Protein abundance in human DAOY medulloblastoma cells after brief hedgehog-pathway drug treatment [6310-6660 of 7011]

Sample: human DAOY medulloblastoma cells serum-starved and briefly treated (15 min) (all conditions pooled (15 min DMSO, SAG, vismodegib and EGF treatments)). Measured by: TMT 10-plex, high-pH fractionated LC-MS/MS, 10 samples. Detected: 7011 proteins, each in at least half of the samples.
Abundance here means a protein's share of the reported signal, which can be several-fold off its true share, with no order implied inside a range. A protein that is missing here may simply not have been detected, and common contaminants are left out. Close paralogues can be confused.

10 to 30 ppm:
• ADAT1
• AMOT
• ANKRD11
• AP4M1
• AP5M1
• ARHGAP31
• ARID5B
• ARL15
• ARSA
• AS3MT
• ATAD5
• ATP9A
• BCLAF3
• BRCC3
• C18orf21
• C18orf32
• CCNB2
• CDKN1B
• CDPF1
• CECR2
• CHD6
• CHFR
• CHML
• CHMP4C
• CIAO1
• CLP1
• CMTM3
• CNOT6
• COL7A1
• COMMD6
• CORO2A
• CREG1
• CTDSP1
• CTU1
• CYB5R2
• DCAKD
• DENND5A
• DEPDC5
• DGKZ
• DGLUCY
• DNAJB9
• DOCK6
• DPH6
• EFNB1
• EGFL7
• EMC3
• EXOG
• FAAH
• FAM107B
• FAM177A1
• FAM193B
• FAM241A
• FBXO4
• FBXO9
• FBXW9
• FGF2
• FOXO3
• FRAS1
• FRMD4A
• GALT
• GDPGP1
• GNG2
• HAPLN1
• HAUS4
• HDAC9
• HELB
• HPS6
• HSPBAP1
• IGFBP3
• IQCB1
• JADE3
• KAT5
• KCTD20
• KIF1C
• KIF5C
• KIRREL1
• KLC3
• KLF16
• KLHL24
• LARP6
• LENG1
• LIN54
• LMBRD2
• LMLN
• LZTR1
• MAN1A1
• MBLAC1
• ME3
• METTL6
• MFF
• MGAT5
• MINDY4
• MLLT3
• MOCOS
• MOCS1
• MRGBP
• MRPS10
• MTG2
• MTMR2
• MTMR3
• MYO5B
• MYO9A
• NAA38
• NDUFAF5
• NFKBIE
• NID1
• NKX2-8
• NRCAM
• OPHN1
• PCGF1
• PCGF6
• PCLAF
• PDRG1
• PDZD8
• PELI2
• PIAS2
• PIGA
• PIK3CB
• PLCB1
• POLD4
• POLR3E
• POLRMT
• PPCDC
• PRKCD
• PRR12
• PRR5L
• PTPN21
• PTTG1IP
• R3HCC1L
• RAB29
• RAD17
• RANGRF
• RASSF8
• RBMS2
• RECK
• REXO1
• RNF216
• RTEL1
• SDHAF3
• SELENOT
• SEMA4B
• SGSM3
• SH3BP2
• SHCBP1
• SHPRH
• SHROOM2
• SLC38A9
• SLC39A10
• SNAPC2
• SOX5
• STK11
• SUMF1
• TARBP1
• TCEAL1
• TENT4B
• TGFB1I1
• THNSL1
• TK1
• TMEM106B
• TMEM135
• TMEM147
• TMLHE
• TOM1L1
• TOR4A
• TRAF7
• TRIM3
• TRIM38
• TSEN2
• TUSC3
• UBE2S
• UBE2T
• ULK1
• VASH1
• WDR59
• WIPF1
• ZBTB24
• ZBTB33
• ZBTB41
• ZMAT4
• ZNF317
• ZNF407
• ZNF593
• ZNF8
• ZNF93
• ZSCAN25
• ZSCAN26

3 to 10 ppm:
• ABL1
• ACSS1
• AJUBA
• ALG12
• ANKS3
• AP3S2
• AP5S1
• APBB1
• ARHGAP10
• ARID3A
• ARRDC1
• ATF6
• BAZ2B
• BCL2L12
• BMP1
• BOC
• BTN2A1
• CADM4
• CC2D2A
• CCNDBP1
• CD276
• CD99
• CDC123
• CDCA7L
• CFH
• CHN1
• CHPF
• CHRAC1
• CORO2B
• CPQ
• CYTH1
• DMWD
• DNAJB5
• ELF1
• ENGASE
• ERVFC1
• ESPL1
• FASTKD1
• FBXL19
• FBXL8
• FBXO42
• FGD4
• FHIP2A
• FIG4
• FOXJ3
• GFER
• GLIPR1
• GNG10
• GON7
• GPBP1L1
• GPCPD1
• GRK6
• HAUS5
• HEXIM2
• HOXA2
• IL27RA
• IL4I1
• ITGA11
• KDM4B
• KIF18A
• KRAS
• KYNU
• LAMTOR2
• LIN37
• LRMDA
• LRRC4B
• LRRC8C
• MAGI1
• MAN2B2
• MAP3K2
• MASTL
• MCUB
• MFSD9
• MKNK1
• MLLT6
• MNT
• MOSPD3
• MPC2
• MRPL10
• MTFMT
• MTRF1L
• NDUFA11
• NEK4
• NKAPD1
• NXF2
• OTUD4
• PAFAH2
• PAPLN
• PCNX3
• PDGFC
• PDK1
• PDK2
• PDZD11
• PINX1
• PLPP3
• PLXNB1
• POLI
• POLR1F
• POLR2J
• POMK
• POMP
• PON2
• PPP1R35
• PPP1R37
• PSRC1
• PTPN13
• PTPRJ
• RAB20
• RBPMS2
• RC3H1
• RDH10
• RTL8C
• SALL2
• SDCCAG8
• SEZ6L2
• SFXN4
• SGO2
• SIPA1L3
• SKA3
• SLC16A10
• SLC37A3
• SLCO2A1
• SLIT3
• SPNS1
• SPOCK1
• SSBP3
• SSH2
• STYX
• TANC2
• TBC1D22B
• TBC1D25
• TBL1X
• TCEA2
• TCEA3
• TENM1
• TENT2
• TFAP4
• TMEM259
• TMEM59
• TMX4
• TP53I11
• TRADD
• TREX1
• TSEN34
• TSPAN31
• TUBE1
• TXNIP
• UBXN2B
• UGGT2
• USP3
• VRK3
• WDR62
• WIPI1
• XRCC3
• YPEL5
• ZBED5
• ZBTB2
• ZBTB40
• ZNF106
• ZNF3
• ZNF408
• ZNF423
• ZNF644
• ZNF667
• ZNF668